== Proteins co-purifying with FLAG-tagged Vps8E from Tetrahymena thermophila, compared with an untagged control ==

CORVET is a hexameric tether on endosomal membranes. In Tetrahymena, which has lost the related HOPS complex, it exists in several forms that differ by paralogous subunits, including six forms of Vps8. Here endogenously FLAG-tagged Vps8E was immunoisolated with anti-FLAG beads. Untagged wild-type CU428 cells show the background binding to the beads.

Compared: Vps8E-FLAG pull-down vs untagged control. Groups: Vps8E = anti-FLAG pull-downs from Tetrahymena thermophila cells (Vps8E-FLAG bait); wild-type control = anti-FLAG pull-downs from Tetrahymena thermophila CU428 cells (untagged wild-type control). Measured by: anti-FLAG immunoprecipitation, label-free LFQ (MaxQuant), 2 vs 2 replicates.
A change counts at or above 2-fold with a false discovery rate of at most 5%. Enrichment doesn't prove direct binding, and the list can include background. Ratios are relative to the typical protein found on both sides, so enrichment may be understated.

Of 170 proteins tested, 9 were enriched.

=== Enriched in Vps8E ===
TTHERM_01082940 enzyme E2; 20x, 2/2 agree, q=0.02
TTHERM_000773789 EF-hand domain-containing protein; 2.3x, 2/2 agree, q=0.03
TTHERM_00249630 Uncharacterized protein; 2x, 2/2 agree, q=0.05

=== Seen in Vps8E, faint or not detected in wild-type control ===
TTHERM_00294740 amine-terminal region protein; 2/2 replicates
TTHERM_01205260 sorting-like protein; 2/2 replicates
TTHERM_01141590 growth factor-beta receptor-associated protein, putative; 2/2 replicates
TTHERM_00691590 complex core vacuolar protein; 2/2 replicates
TTHERM_00292270 sorting protein, putative; 2/2 replicates
TTHERM_000077749 protein sorting-associated protein; 2/2 replicates

Besides vacuolar protein sorting factors, including a class C core vacuolar protein and a Vps3-family TGF-beta receptor-associated protein, the strongest quantitative enrichment is a protein annotated as an E2 (likely ubiquitin-conjugating) enzyme. Because several Vps8 paralogs share core CORVET subunits, part of this enrichment is also seen with other Vps8 baits. A DnaK-type Hsp70 chaperone is modestly enriched and may be a nonspecific binder.